Danio rerio pds5b, PDS5 cohesin-associated factor B

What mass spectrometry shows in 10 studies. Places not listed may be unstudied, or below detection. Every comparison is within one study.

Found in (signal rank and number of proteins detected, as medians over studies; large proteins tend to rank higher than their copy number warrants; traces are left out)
• larval trunk — no. 560 of 5700 (1 study)
• larva — no. 820 of 6000 (1 study)
• embryo — no. 760 of 4600 (2 studies, 710 to 810)
• gastrointestinal tract — no. 790 of 1700 (1 study)
• PAC2 cells — no. 2000 of 6400 (1 study)
• atrium — no. 1900 of 5300 (1 study)
• ventricle — no. 2000 of 5000 (1 study)
• eye — no. 1600 of 2700 (1 study)
• endothelial cells — no. 1300 of 2000 (1 study)
• sperm — no. 2700 of 4700 (1 study)